Abhd14b Putative protein-lysine deacylase ABHD14B, Mus musculus (entries 1 to 175 of 350)

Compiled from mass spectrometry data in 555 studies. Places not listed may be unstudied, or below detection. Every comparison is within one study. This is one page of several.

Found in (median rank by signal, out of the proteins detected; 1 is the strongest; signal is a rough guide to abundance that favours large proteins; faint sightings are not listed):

* reprogrammed hepatocytes	no. 83 of 3800 (1 study)
* primary hepatocytes	no. 280 of 4900 (2 studies, 170 to 390)
* liver	no. 280 of 4300 (99 studies, middle half 150 to 400)
* kidney	no. 320 of 4600 (29 studies, middle half 210 to 400)
* distal colon	no. 400 of 6000 (1 study)
* kidney cortex	no. 220 of 1700 (2 studies, 220 to 230)
* proximal colon	no. 430 of 5900 (1 study)
* kidney glomerulus	no. 590 of 8800 (1 study)
* pancreas	no. 470 of 4800 (4 studies, 410 to 1300)
* hepatocytes	no. 430 of 3900 (5 studies, 190 to 1200)
* prostate	no. 390 of 3100 (2 studies, 370 to 410)
* Paneth cells (Mus musculus with Salmonella enterica)	no. 500 of 4600 (1 study)
* epididymal white adipose tissue	no. 520 of 4800 (5 studies, 370 to 1400)
* pancreatic islets	no. 580 of 5700 (6 studies, 240 to 900)
* Paneth cells	no. 520 of 4600 (1 study)
* kidney tubules	no. 600 of 6100 (2 studies, 580 to 620)
* peritoneal macrophages	no. 650 of 6800 (1 study)
* glomeruli	no. 790 of 9700 (1 study)
* visceral adipose tissue	no. 640 of 6300 (2 studies, 370 to 900)
* pancreatic beta cells	no. 420 of 2700 (2 studies, 320 to 530)
* large intestine	no. 700 of 7300 (1 study)
* subcutaneous adipose tissue	no. 650 of 6200 (2 studies, 340 to 960)
* subcutaneous white adipose tissue	no. 660 of 6100 (3 studies, 280 to 1000)
* type II pneumocytes	no. 350 of 1600 (1 study)
* abscess interface (Mus musculus with Staphylococcus aureus)	no. 410 of 2200 (1 study)
* stomach	no. 780 of 7700 (3 studies, 620 to 1100)
* cortical thymic epithelial cells	no. 490 of 2900 (1 study)
* splenic red pulp macrophages	no. 720 of 6400 (1 study)
* circle of Willis	no. 570 of 4000 (1 study)
* adipose tissue	no. 750 of 6500 (1 study)
* cochlea	no. 350 of 1300 (1 study)
* brain endothelial cells	no. 690 of 4900 (4 studies, 510 to 920)
* glomerulus	no. 640 of 4200 (5 studies, 200 to 2200)
* sublingual gland	no. 620 of 3900 (1 study)
* submandibular gland	no. 630 of 3900 (1 study)
* aorta	no. 530 of 2800 (6 studies, 340 to 970)
* gonadal adipose tissue	no. 850 of 6400 (1 study)
* saliva	no. 570 of 2700 (1 study)
* kidney (Mus musculus with Mouse kidney parvovirus)	no. 510 of 2100 (1 study)
* colon	no. 690 of 3400 (11 studies, middle half 610 to 800)
* colon (Mus musculus with Citrobacter rodentium)	no. 850 of 4700 (1 study)
* trachea	no. 440 of 1300 (1 study)
* ileum	no. 750 of 3600 (2 studies, 740 to 760)
* midbrain	no. 900 of 5100 (1 study)
* alveolar type 2 cells	no. 770 of 3700 (1 study)
* kidney abscess (Mus musculus with Staphylococcus aureus)	no. 580 of 2100 (1 study)
* blood plasma	no. 560 of 1900 (2 studies, 140 to 970)
* jejunum	no. 950 of 5400 (3 studies, 610 to 1600)
* blood plasma (Mus musculus with Candida albicans)	no. 280 of 450 (1 study)
* renal proximal tubule cells	no. 600 of 2000 (1 study)
* bronchoalveolar lavage fluid	no. 580 of 1900 (2 studies, 500 to 660)
* cerebrospinal fluid	no. 610 of 1900 (3 studies, 500 to 770)
* intestine	no. 1100 of 6000 (4 studies, 550 to 1300)
* urine	no. 360 of 640 (3 studies, 260 to 440)
* gastric epithelial cells	no. 950 of 4400 (1 study)
* colonic mucus	no. 570 of 1500 (1 study)
* AML12 cells	no. 970 of 4100 (3 studies, 810 to 1200)
* microglia	no. 1200 of 6000 (9 studies, middle half 970 to 1700)
* intestinal epithelial cells	no. 1300 of 7300 (1 study)
* astrocytes	no. 1300 of 6800 (2 studies, 680 to 2000)
* heart left ventricle	no. 910 of 3200 (2 studies, 170 to 1600)
* brown adipose tissue	no. 1100 of 4500 (10 studies, middle half 910 to 1400)
* ovary	no. 1400 of 6900 (2 studies, 1200 to 1600)
* small mesenteric artery	no. 550 of 1100 (1 study)
* cecum	no. 1100 of 4200 (1 study)
* thoracic aorta	no. 1500 of 7900 (1 study)
* γδT17 cells	no. 1400 of 6100 (1 study)
* retina	no. 1100 of 3800 (14 studies, middle half 830 to 1600)
* pancreatic cancer cells	no. 1500 of 7100 (1 study)
* liver sinusoidal endothelial cells	no. 1400 of 6500 (1 study)
* bone marrow-derived macrophages (Mus musculus with Mycobacterium avium)	no. 820 of 2100 (1 study)
* MIN6 cells	no. 1600 of 8300 (1 study)
* lung	no. 1300 of 5000 (21 studies, middle half 820 to 1500)
* 3T3-L1 adipocytes	no. 980 of 3000 (1 study)
* gonadal white adipose tissue	no. 580 of 1000 (1 study)
* sperm	no. 1200 of 4200 (3 studies, 190 to 1400)
* paw skin	no. 1500 of 6900 (2 studies)
* alveolar macrophages	no. 1200 of 4000 (1 study)
* gonadal white adipocytes	no. 1700 of 7600 (1 study)
* small intestine	no. 1600 of 6900 (1 study)
* sciatic nerve	no. 1600 of 6700 (4 studies, 630 to 2000)
* right ventricle	no. 1400 of 4900 (3 studies, 1200 to 1900)
* neural retina	no. 1500 of 6200 (2 studies, 1300 to 1700)
* spleen	no. 1700 of 7400 (8 studies, middle half 1400 to 2400)
* forebrain	no. 1700 of 7600 (1 study)
* Hepa 1-6 cells	no. 1500 of 6100 (2 studies, 1100 to 2000)
* nucleus pulposus	no. 1300 of 4300 (1 study)
* gastrocnemius muscle	no. 1200 of 3400 (4 studies, 220 to 2400)
* middle cerebral artery	no. 660 of 1100 (1 study)
* skin fibroblasts	no. 1500 of 5400 (1 study)
* intestinal organoids	no. 1400 of 4600 (3 studies, 1100 to 2300)
* CLU177 cells	no. 1300 of 4100 (1 study)
* left ventricle	no. 1500 of 4800 (5 studies, 1200 to 2000)
* small intestine epithelium	no. 1400 of 4200 (2 studies, 920 to 1800)
* pancreatic epithelial cells	no. 1600 of 5400 (1 study)
* right atrium	no. 1600 of 5500 (2 studies, 1100 to 2100)
* hematopoietic stem cells	no. 1500 of 5100 (2 studies, 800 to 2300)
* NCU10K cells	no. 1300 of 3600 (1 study)
* C2C12 cells	no. 1900 of 7200 (1 study)
* liver endothelial cells	no. 1400 of 4100 (1 study)
* colon crypt stem cells	no. 900 of 1600 (1 study)
* tear fluid	no. 740 of 1100 (1 study)
* heart	no. 1500 of 4100 (23 studies, middle half 1300 to 2000)
* bone marrow-derived macrophages	no. 1800 of 6100 (9 studies, middle half 1600 to 2400)
* colon epithelial cells	no. 1800 of 5800 (4 studies, 960 to 3400)
* nucleus accumbens	no. 1700 of 5400 (1 study)
* preMegE bone marrow progenitors	no. 1500 of 4200 (1 study)
* mast cells	no. 1900 of 6600 (1 study)
* calvarial osteoblasts	no. 1600 of 4800 (1 study)
* colon enterocytes	no. 910 of 1500 (1 study)
* Hoxb8-derived macrophages	no. 1700 of 5100 (2 studies, 1100 to 2300)
* hypothalamus	no. 1800 of 6200 (6 studies, 470 to 2700)
* colon absorptive progenitor cells	no. 970 of 1600 (1 study)
* forepaw	no. 1400 of 3500 (1 study)
* cortex	no. 1800 of 5400 (2 studies, 1000 to 2600)
* left atrium	no. 1800 of 5300 (2 studies, 1200 to 2400)
* immortalized bone marrow-derived macrophages	no. 1900 of 5700 (2 studies, 1700 to 2000)
* cerebellum	no. 1900 of 5500 (7 studies, 1300 to 3900)
* peritoneal mast cells	no. 1700 of 4700 (1 study)
* spinal cord	no. 1500 of 3500 (3 studies, 1200 to 2400)
* soleus muscle	no. 1700 of 4500 (6 studies, 980 to 2900)
* bEnd.3 cells	no. 1900 of 5300 (2 studies, 1800 to 2000)
* preCFU-E bone marrow progenitors	no. 1700 of 4400 (1 study)
* small cell lung cancer cells	no. 2000 of 5700 (1 study)
* lung tumor	no. 1900 of 5000 (2 studies, 1700 to 2100)
* hepatoma cells	no. 2500 of 8600 (1 study)
* cardiomyocytes	no. 1700 of 3900 (2 studies, 1100 to 2300)
* testis	no. 2200 of 6600 (6 studies, 1600 to 4100)
* thymus	no. 2400 of 7900 (2 studies, 1500 to 3300)
* NIH-3T3 cells	no. 1900 of 4900 (3 studies, 1700 to 4000)
* EpH4 cells	no. 1200 of 1800 (1 study)
* spleen T cells	no. 1600 of 3300 (1 study)
* colon epithelium (Mus musculus with Citrobacter rodentium)	no. 2300 of 6300 (1 study)
* macrophages	no. 2100 of 5500 (2 studies, 1800 to 2400)
* aortic root	no. 1400 of 2400 (1 study)
* pericytes	no. 2000 of 5000 (1 study)
* Ba/F3 cells	no. 2200 of 5700 (1 study)
* synovial fluid	no. 1300 of 2000 (1 study)
* rectus femoris muscle	no. 1500 of 2700 (1 study)
* pancreatic cancer organoids	no. 2100 of 5100 (1 study)
* bone marrow	no. 2600 of 7600 (2 studies, 2500 to 2700)
* lung adenocarcinoma cells	no. 2200 of 5500 (1 study)
* LM3 cells	no. 2300 of 5800 (1 study)
* AML cells	no. 2200 of 5600 (1 study)
* BMA3.1A7 cells	no. 2300 of 5500 (1 study)
* skeletal muscle	no. 2000 of 4200 (6 studies, 1500 to 3000)
* skin	no. 1600 of 2600 (3 studies, 910 to 2200)
* brain	no. 2400 of 5900 (28 studies, middle half 2000 to 3400)
* heart infarct border zone	no. 1700 of 2900 (1 study)
* tendon	no. 1500 of 2300 (1 study)
* embryonic fibroblasts	no. 2200 of 5000 (19 studies, middle half 1800 to 2800)
* lens fiber cells	no. 1500 of 2300 (1 study)
* hippocampus	no. 2300 of 5000 (24 studies, middle half 2000 to 2800)
* peritoneal exudate cells	no. 2200 of 4700 (1 study)
* podocytes	no. 2400 of 5500 (2 studies, 2200 to 2700)
* glomerular endothelial cells	no. 2100 of 4000 (1 study)
* C2C12 myotubes	no. 2000 of 3700 (2 studies, 2000 to 2100)
* intestinal crypts	no. 2100 of 3800 (2 studies, 1900 to 2200)
* back skin	no. 2000 of 3600 (1 study)
* preosteoclasts	no. 2600 of 5600 (1 study)
* bone marrow-derived dendritic cells (Mus musculus with Murine coronavirus)	no. 1700 of 2600 (1 study)
* fibroblasts	no. 2800 of 6400 (2 studies, 2000 to 3600)
* mammary xenograft tumor (Homo sapiens with Mus musculus)	no. 3200 of 8100 (1 study)
* mesangial cells	no. 2100 of 3500 (1 study)
* striatum	no. 2700 of 5700 (5 studies, 1000 to 5600)
* CD8+ T cells	no. 3000 of 6800 (4 studies, 2100 to 4000)
* muscle	no. 2100 of 3500 (1 study)
* thalamus	no. 3400 of 8800 (1 study)
* IMG microglial cells	no. 3200 of 7700 (2 studies, 3000 to 3400)
* quadriceps muscle	no. 2500 of 4700 (2 studies, 2300 to 2600)
* leukemia stem cells	no. 2800 of 6100 (2 studies, 2300 to 3300)
* lymph node fibroblastic reticular cells	no. 1900 of 2800 (1 study)
* cortical cultures	no. 2400 of 4200 (1 study)
* Y1 cells	no. 2100 of 3400 (1 study)
* cultured microglia	no. 3100 of 7000 (1 study)